Title: Gallus gallus PTRF Leucine zipper protein

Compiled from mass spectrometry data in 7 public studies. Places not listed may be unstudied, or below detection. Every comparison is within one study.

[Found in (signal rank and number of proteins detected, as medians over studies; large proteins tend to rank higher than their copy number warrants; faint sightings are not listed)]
  breast muscle  #180 of 840 (2 studies, 150 to 220)
  embryonic fibroblasts  #360 of 2300 (1 study)
  skeletal muscle  #390 of 1000 (1 study)
  bursa of Fabricius (Gallus gallus with Reticuloendotheliosis virus)  #1000 of 5600 (1 study)
  liver  #1900 of 5300 (1 study)

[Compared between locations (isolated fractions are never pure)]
  Gallus gallus embryo cells | migrasomes (collagen) vs cell body | 1.6× higher (n=3)